# Equus caballus CTBP1, C-terminal binding protein 1

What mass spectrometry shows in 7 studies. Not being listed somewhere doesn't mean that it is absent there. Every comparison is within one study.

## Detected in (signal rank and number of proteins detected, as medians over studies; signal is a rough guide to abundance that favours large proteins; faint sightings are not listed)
* endometrium | #530 of 2000 (1 study)
* superficial digital flexor tendon | #1200 of 4600 (1 study)
* common digital extensor tendon | #1200 of 3800 (1 study)
* deep digital flexor tendon | #1300 of 3900 (1 study)
* left ventricle | #1200 of 3600 (2 studies, 680 to 1800)
* right atrium | #1300 of 3900 (2 studies, 740 to 1900)
* myofibroblasts | #1300 of 3200 (1 study)
* left atrium | #1400 of 3100 (3 studies, 710 to 1900)
* right ventricle | #1800 of 4600 (1 study)
* articular cartilage | #2000 of 3000 (1 study)